**Drosophila melanogaster CG7920 – CG7920, isoform A**

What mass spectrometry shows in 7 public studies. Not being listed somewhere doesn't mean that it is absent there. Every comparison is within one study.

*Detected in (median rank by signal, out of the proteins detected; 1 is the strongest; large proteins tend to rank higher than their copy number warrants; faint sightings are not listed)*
• midgut	no. 44 of 1400 (1 study)
• whole body	no. 68 of 3100 (1 study)
• S2R+ cells	no. 150 of 4200 (1 study)
• trachea	no. 86 of 700 (1 study)
• female reproductive tract	no. 160 of 1700 (1 study)
• male accessory gland	no. 270 of 1500 (1 study)

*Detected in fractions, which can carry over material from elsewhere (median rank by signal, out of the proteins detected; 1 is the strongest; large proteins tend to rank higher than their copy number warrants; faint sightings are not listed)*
• embryo, nucleus	no. 350 of 3600 (1 study)
• S2 cells, lipid droplets	no. 520 of 4100 (1 study)

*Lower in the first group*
• Fl(2)d knockdown vs lacZ control knockdown, in Drosophila S2R+ cells: 1.7-fold (n=4)
• Virilizer knockdown vs lacZ control knockdown, in Drosophila S2R+ cells: 1.6-fold (n=4)

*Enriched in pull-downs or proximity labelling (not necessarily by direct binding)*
• Golgi Mgat2-TurboID vs cytosolic V5-TurboID labeling, in NeutrAvidin pull-downs of biotinylated proteins from fat body of Drosophila melanogaster larvae 6 h after wing imaginal disc ablation: 3.3-fold (n=3)
• ER BirA*G3-ER vs cytosolic V5-TurboID labeling, in NeutrAvidin pull-downs of biotinylated proteins from fat body of Drosophila melanogaster larvae 6 h after wing imaginal disc ablation: 3.8-fold (n=3)
• Golgi Mgat2-TurboID vs cytosolic V5-TurboID labeling, in NeutrAvidin pull-downs of biotinylated proteins from fat body of Drosophila melanogaster larvae 0 h after wing imaginal disc ablation: 2.6-fold (n=3)
• ER BirA*G3-ER vs cytosolic V5-TurboID labeling, in NeutrAvidin pull-downs of biotinylated proteins from fat body of Drosophila melanogaster larvae 0 h after wing imaginal disc ablation: 4.3-fold (n=3)